## BIG, Auxin transport protein BIG in Arabidopsis thaliana

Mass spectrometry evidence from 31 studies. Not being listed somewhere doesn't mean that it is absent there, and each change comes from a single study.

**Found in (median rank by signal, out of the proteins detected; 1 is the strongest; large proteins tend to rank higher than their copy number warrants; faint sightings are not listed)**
  leaf epidermis (Arabidopsis thaliana with Fusarium graminearum) [rank 730 of 3600 (1 study)]
  root [rank 1100 of 6600 (5 studies, 500 to 1800)]
  leaf epidermis [rank 930 of 3700 (1 study)]
  embryo [rank 710 of 1900 (1 study)]
  cultured cells [rank 1700 of 5100 (2 studies, 990 to 2400)]
  seedling [rank 1900 of 5100 (10 studies, middle half 1400 to 2200)]
  shoot [rank 1800 of 4400 (5 studies, 600 to 3100)]
  whole plant [rank 1900 of 4600 (3 studies, 1200 to 2400)]
  cell suspension culture [rank 2000 of 4800 (1 study)]
  dry seed [rank 1600 of 2800 (1 study)]
  leaf [rank 1700 of 3100 (1 study)]
  seed [rank 3100 of 7800 (1 study)]

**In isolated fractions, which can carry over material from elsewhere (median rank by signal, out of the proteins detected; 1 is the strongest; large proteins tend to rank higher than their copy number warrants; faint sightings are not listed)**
  cultured cells, clathrin-coated vesicles [rank 150 of 3400 (1 study)]
  chloroplasts [rank 530 of 3700 (1 study)]
  inflorescence, nuclei-enriched extract [rank 820 of 3200 (1 study)]
  seed, monosomes [rank 1600 of 6300 (1 study)]
  seed, polysomes [rank 1600 of 5300 (1 study)]

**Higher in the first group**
  pNHP1 line vs wild type, in leaves of 28-day-old Arabidopsis thaliana plants: 2.1-fold (n=3)
  pNHP2 line vs wild type, in leaves of 28-day-old Arabidopsis thaliana plants: 1.6-fold (n=3)
  imbibed (48 h) vs after-ripened seeds, monosomal fraction, in seeds of Arabidopsis thaliana accession Cvi-0: 3.3-fold (n=3)

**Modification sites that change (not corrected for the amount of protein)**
  K4766 ubiquitination (K-ε-GG) (Q9SRU2): dexamethasone (10 µM, 6 h, VND7 induction) vs mock, in VND7-VP16-GR line, in 10-day-old Arabidopsis thaliana seedlings: 3.1-fold higher (n=4)